Pro-Thr

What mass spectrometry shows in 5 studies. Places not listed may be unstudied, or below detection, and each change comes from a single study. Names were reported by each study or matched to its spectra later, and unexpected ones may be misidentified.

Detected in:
* cultured cells (Eggerthella lenta): 1 study
* cultured cells (Fusobacterium nucleatum): 1 study
* jejunum lumen (Homo sapiens): 1 study
* urine (Homo sapiens): 1 study
* cecal contents (Mus musculus): 1 study
* cecal contents (Mus musculus with Eggerthella lenta): 1 study
* large intestine contents (Mus musculus): 1 study
* large intestine contents (Mus musculus with Eggerthella lenta): 1 study
* small intestine contents (Mus musculus): 1 study
* small intestine contents (Mus musculus with Eggerthella lenta): 1 study
* blood serum (Mus musculus): 1 study
* feces (Mus musculus): 1 study

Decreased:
* 48 h vs 6 h of growth in CHG-R medium — anaerobic liquid cultures of Eggerthella lenta (cells and medium) — 1.5-fold (n=3)